Ferroxidase (bfr) in Pseudomonas putida [Q88NX1]

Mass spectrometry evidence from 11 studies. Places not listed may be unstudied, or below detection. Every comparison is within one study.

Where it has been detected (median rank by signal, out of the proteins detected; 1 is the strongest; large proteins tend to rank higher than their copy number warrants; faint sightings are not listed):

cultured cells — rank 240 of 1900 (10 studies, middle half 180 to 440)

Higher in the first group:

2-aminoethylphosphonate as sole phosphorus source vs low phosphate, in membrane-enriched fraction of cultured Pseudomonas putida BIRD-1 ΔaepXVW mutant cells: 3.1-fold (n=3)
isoprenol vs no isoprenol, in Pseudomonas putida KT2440 strain HGL0640 cultured in M9 glucose medium: 3.4-fold (n=3)
acetate vs glucose as carbon source, in Pseudomonas putida KT2440 wild-type strain cultures: 1.6-fold (n=3)
high sugar mixture vs glucose minimal medium, evolved strain LSM1, in cells of engineered Pseudomonas putida KT2440 strains: 3.9-fold (n=4)
24 h vs 8 h in deepwell plates, in Pseudomonas putida KT2440 engineered strain 2595: 1.9-fold (n=3)
48 h vs 8 h in deepwell plates, in Pseudomonas putida KT2440 engineered strain 2595: 5.8-fold (n=3)
24 h vs 8 h in tubes, in Pseudomonas putida KT2440 engineered strain 2595: 1.8-fold (n=3)
48 h vs 8 h in tubes, in Pseudomonas putida KT2440 engineered strain 2595: 3-fold (n=3)

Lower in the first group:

CRISPRi of PP_0813, PP_1769, PP_4189 vs control strain, in Pseudomonas putida KT2440 isoprenol-producing CRISPRi strains: 1.8-fold (n=3)
gacA E197K and fabB L77P double mutant vs parental strain, both grown in 100 mM acetate, in genome-reduced Pseudomonas putida KT2440 SEM1.4 cells grown on acetate minimal medium: 1.5-fold (n=4)